FOL1 – Folic acid synthesis protein FOL1 in Saccharomyces cerevisiae [P53848]

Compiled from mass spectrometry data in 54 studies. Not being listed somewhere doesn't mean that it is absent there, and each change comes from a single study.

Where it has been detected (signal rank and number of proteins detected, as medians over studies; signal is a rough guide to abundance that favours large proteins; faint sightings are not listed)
cultured cells; rank 1500 of 3600 (51 studies, middle half 1200 to 1900)

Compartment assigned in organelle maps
mitochondrion; yeast cells
nucleus (UniProt gives mitochondrion); yeast cells

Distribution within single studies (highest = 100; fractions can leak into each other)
fractions of cultured cells: whole 100, crude membranes 88, carbonate-washed membranes 62, ER membranes, Rtn1 immunoisolation 38
fractions of cultured cells: 3,000 g pellet 100, 1,000 g pellet 84, 6,000 g pellet 45, cytosol 41, down to 12,000 g pellet 24

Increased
clarified lysate of Saccharomyces cerevisiae BY4742 cells from log-phase culture | desiccated and rehydrated soluble fraction vs total lysate | 1.7x (n=3)

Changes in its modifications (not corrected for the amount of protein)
S286 phosphorylation (P53848): Saccharomyces cerevisiae cells grown in synthetic dextrose complete medium | rapamycin for 1 h vs untreated, in npr1 deletion cells | 1.7x lower (n=3)
S286 phosphorylation (P53848): Saccharomyces cerevisiae wild-type cells grown in synthetic dextrose complete medium | nitrogen starvation vs exponential growth, wild type | 2.4x lower (n=6)